Vitis vinifera VIT_03s0180g00010 – Cysteine protease [F6I5Z3]

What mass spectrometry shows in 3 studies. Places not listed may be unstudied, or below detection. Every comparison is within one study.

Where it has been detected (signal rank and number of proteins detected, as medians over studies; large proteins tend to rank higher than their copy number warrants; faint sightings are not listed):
leaf petiole  rank 340 of 3900 (1 study)
leaf petiole (Vitis vinifera with Grapevine red blotch virus)  rank 430 of 4000 (1 study)
berry skin (Vitis vinifera with Vitis labrusca)  rank 260 of 820 (1 study)
berry skin (Vitis vinifera with Vitis berlandieri with Vitis riparia)  rank 410 of 1000 (1 study)
berry skin  rank 490 of 1000 (1 study)
berry mesocarp  rank 590 of 1400 (1 study)
leaf  rank 960 of 2300 (1 study)
young leaf  rank 1000 of 2400 (1 study)
young leaf (Vitis vinifera with Grapevine red blotch virus)  rank 1200 of 2400 (1 study)
leaf (Vitis vinifera with Grapevine red blotch virus)  rank 2100 of 3000 (1 study)

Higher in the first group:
berry mesocarp of Niagara Rosada grapevine | veraison vs pre-veraison | 3.1-fold (n=3)
berry mesocarp of Niagara Rosada grapevine | post-veraison vs pre-veraison | 3.8-fold (n=3)